**Gallus gallus S-adenosylmethionine synthase (MAT2L2)**

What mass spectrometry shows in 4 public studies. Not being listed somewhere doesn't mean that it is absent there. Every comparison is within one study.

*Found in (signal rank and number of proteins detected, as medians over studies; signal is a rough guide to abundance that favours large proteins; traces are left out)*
* DT40 cells	no. 310 of 4100 (1 study)
* brain	no. 1100 of 6300 (1 study)
* embryonic fibroblasts	no. 670 of 2300 (1 study)
* liver	no. 1900 of 5300 (1 study)

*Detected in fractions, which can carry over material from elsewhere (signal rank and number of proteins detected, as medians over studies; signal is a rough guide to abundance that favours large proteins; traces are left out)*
* DT40 cells, chromatin	no. 460 of 4200 (1 study)